# LCK Tyrosine-protein kinase, Sus scrofa

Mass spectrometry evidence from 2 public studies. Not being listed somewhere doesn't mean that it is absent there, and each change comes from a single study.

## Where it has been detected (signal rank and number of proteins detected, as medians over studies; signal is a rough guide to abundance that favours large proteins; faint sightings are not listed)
* stomach fundus	no. 1100 of 2400 (1 study)
* jejunum	no. 1400 of 3500 (1 study)
* peripheral blood mononuclear cells	no. 1200 of 2800 (1 study)
* ileum	no. 2000 of 3300 (1 study)
* duodenum	no. 2200 of 3500 (1 study)